## RNA-binding (RRM/RBD/RNP motifs) family protein (At5g04600) in Arabidopsis thaliana [AT5G04600]

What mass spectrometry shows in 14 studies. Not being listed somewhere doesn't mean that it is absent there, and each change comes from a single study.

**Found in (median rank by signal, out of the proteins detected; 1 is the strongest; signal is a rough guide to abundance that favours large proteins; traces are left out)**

  embryo [no. 940 of 1900 (1 study)]
  cell suspension culture [no. 2000 of 4800 (1 study)]
  seedling [no. 2200 of 4700 (3 studies, 1900 to 3600)]

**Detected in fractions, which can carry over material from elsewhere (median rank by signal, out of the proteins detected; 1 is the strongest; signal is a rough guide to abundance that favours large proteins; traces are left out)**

  leaf, cell wall [no. 620 of 2300 (1 study)]
  root, plasma membrane [no. 1100 of 4800 (1 study)]

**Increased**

  Arabidopsis thaliana suspension cell cultures | phosphate vs phosphate-starved | 5.1x (n=4)
  Arabidopsis thaliana suspension cell cultures | phosphite vs phosphate-starved | 2.1x (n=4)
  Arabidopsis thaliana suspension cell cultures | phosphate vs phosphite | 2.4x (n=4)
  leaves of mature rosette of Arabidopsis thaliana | ciaf1-1 mutant vs wild type Col-0 | 1.3x (n=2)

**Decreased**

  3-day-old Arabidopsis thaliana seedlings | heterozygous uS10c deletion vs wild type | 2.8x (n=3)
  3-day-old Arabidopsis thaliana seedlings | bpg2 mutant with heterozygous uS10c deletion vs wild type | 2.4x (n=3)
  15-day-old Arabidopsis thaliana Col-0 seedlings grown on MS agar with 1% sucrose | cycloheximide (24 h) vs no cycloheximide (24 h), wild type | quantified only in WT 24 h (n=5)
  Arabidopsis thaliana cell suspension cultures | light-grown vs dark-grown | 1.7x (n=4)
  Arabidopsis thaliana Col-0 plants | nitrogen starvation vs control with nitrogen | 4.6x (n=4)
  Arabidopsis thaliana plants | nitrogen starvation vs control with nitrogen, in atg5 knockout | 9.2x (n=4)
  Arabidopsis thaliana plants | nitrogen starvation vs control with nitrogen, in atg7 knockout | 8.9x (n=4)
  Arabidopsis thaliana plants | nitrogen starvation vs control with nitrogen, in atg8 nine-gene mutant | 4x (n=4)

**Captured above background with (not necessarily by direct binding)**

  anti-FLAG immunoprecipitates from crosslinked nuclei of Arabidopsis thaliana seedlings | VRN1-FLAG line #37 IP vs IP in wild type without the transgene | 7.3x (n=2)
  streptavidin pull-downs of biotinylated proteins from Arabidopsis thaliana seedlings expressing TurboID | ERC1-TurboID pull-down vs TurboID alone | 2.4x (n=3)
  streptavidin pull-downs from 7-day-old Arabidopsis thaliana seedlings expressing TurboID-Venus-ROP6 vs streptavidin pull-downs from 7-day-old Arabidopsis thaliana seedlings expressing TurboID-YFP | TurboID-ROP6 pull-down vs TurboID-YFP alone, both IAA-treated | 3.5x (n=3)